## GLYMA_13G072300 (Uncharacterized protein), Glycine max [I1LWC8]

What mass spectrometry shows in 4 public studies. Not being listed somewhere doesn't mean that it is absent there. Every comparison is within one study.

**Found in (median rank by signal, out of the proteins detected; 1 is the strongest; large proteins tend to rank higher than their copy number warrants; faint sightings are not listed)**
  seed — rank 1400 of 3500 (1 study)
  alternative protein food — rank 2400 of 4300 (1 study)
  leaf — rank 3100 of 7200 (1 study)
  root — rank 2900 of 5500 (1 study)